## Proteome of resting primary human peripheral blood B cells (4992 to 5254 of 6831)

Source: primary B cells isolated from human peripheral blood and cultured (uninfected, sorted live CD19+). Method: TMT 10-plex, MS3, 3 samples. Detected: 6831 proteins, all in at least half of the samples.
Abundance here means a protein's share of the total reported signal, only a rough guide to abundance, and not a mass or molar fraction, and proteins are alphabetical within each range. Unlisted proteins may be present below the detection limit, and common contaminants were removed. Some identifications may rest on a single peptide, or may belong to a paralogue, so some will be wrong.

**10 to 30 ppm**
- ABHD6
- ACBD6
- ACBD7
- ACTR5
- ADAP1
- ADPGK
- AGFG2
- AGPAT3
- AHDC1
- ALG9
- AP5Z1
- ASCC1
- BET1L
- BIRC3
- BLTP2
- BSG
- C5orf22
- CA5B
- CAPN15
- CCDC127
- CCDC57
- CCDC97
- CDC37L1
- CDCA7L
- CDK5RAP1
- CEP164
- CEP295
- CEP83
- CFAP20
- CHCHD2P9
- CHCHD7
- CLK3
- CMC2
- COG8
- COMMD2
- COQ10B
- CRCP
- CRTAP
- CRYZL1
- CTSV
- CUEDC2
- DAXX
- DCTPP1
- DEAF1
- DEPDC5
- DHCR7
- DHODH
- DOK2
- DOT1L
- DPF1
- DVL3
- EAPP
- EDEM1
- EIF2AK3
- ENAH
- EPSTI1
- ERF
- ERMP1
- ESCO1
- EXOSC4
- EYA3
- FAM185A
- FARP2
- FBXW2
- FCSK
- FGGY
- FIG4
- FIGNL1
- FOXJ2
- FOXJ3
- FSD1L
- FYN
- FZD10
- GALE
- GATAD1
- GIMAP2
- GNA11
- GNB1L
- GPBP1
- GTF2H4
- HAUS1
- HAUS4
- HAUS7
- HEXD
- HNRNPA1L2
- HSBP1
- HSD17B8
- HYCC1
- IGFBP2
- INTS6L
- IRF3
- JARID2
- JUND
- KBTBD2
- KCTD5
- KDM5B
- KHNYN
- KIAA2013
- KIF14
- KIF16B
- LAPTM5
- LDLRAP1
- LETMD1
- LIMK2
- LMAN2L
- LSM1
- MAD2L1
- MAD2L2
- MAST2
- MBTD1
- MCEE
- ME3
- MEAK7
- MED31
- MIEN1
- MIER3
- MIF
- MIS18BP1
- MKRN1
- MMAB
- MORF4L2
- MPP1
- MRPL10
- MRPL4
- MRPS11
- MRPS14
- MSANTD4
- MTF2
- MTFMT
- MTRF1
- MUL1
- MUS81
- MYO1D
- NACA
- NAGA
- NAPRT
- NCAPD3
- NCF1C
- NDUFB9
- NGDN
- NUDT8
- OAS1
- PAFAH1B2
- PAGR1
- PAIP2B
- PALD1
- PARP15
- PBX3
- PCGF6
- PHLPP1
- PIAS2
- PIH1D1
- PINX1
- PIP5K1C
- PLOD3
- POC1A
- POGK
- POLG2
- POLL
- POLR2D
- POLR3F
- POLRMT
- POU2F1
- PPM1D
- PRR14L
- PSMB3
- PSPH
- PTPMT1
- PTPRE
- PYROXD1
- QKI
- RAB13
- RAB43
- RABIF
- RABL2B
- RASSF1
- REST
- RETSAT
- RING1
- RMC1
- RNF135
- RNF139
- RNF220
- RNF41
- RNF7
- RNPS1
- RPAP2
- RPL26L1
- RPL36AL
- RPP30
- RPS27
- SAR1A
- SAV1
- SCFD2
- SCML2
- SDCBP
- SETMAR
- SH3TC1
- SHPRH
- SIK2
- SIRT2
- SLC25A5
- SLC3A2
- SLC43A2
- SLFN13
- SMYD2
- SNX11
- SNX17
- SPOCK2
- SRA1
- SREBF2
- STAM
- TACC2
- TADA1
- TBC1D7
- TBC1D9
- TBCD
- TCIRG1
- TEFM
- THADA
- TLE3
- TLE5
- TMCC3
- TMED9
- TMEM106A
- TMEM115
- TMEM263
- TMEM65
- TMEM87B
- TP53BP2
- TRIM32
- TRIQK
- TRUB2
- TSPAN13
- TUBB4A
- TUBGCP4
- TUBGCP5
- TXNDC17
- TXNL4A
- UAP1L1
- UBE2G2
- UBQLN4
- UFSP2
- UXS1
- VKORC1
- VMAC
- VPS51
- WASHC3
- WDR13
- WDR55
- WDR83
- ZBTB1
- ZEB1
- ZFAND5
- ZFYVE19
- ZKSCAN1
- ZKSCAN8
- ZMAT3
- ZNF106
- ZNF33A
- ZNF606
- ZNF845
- ZNHIT2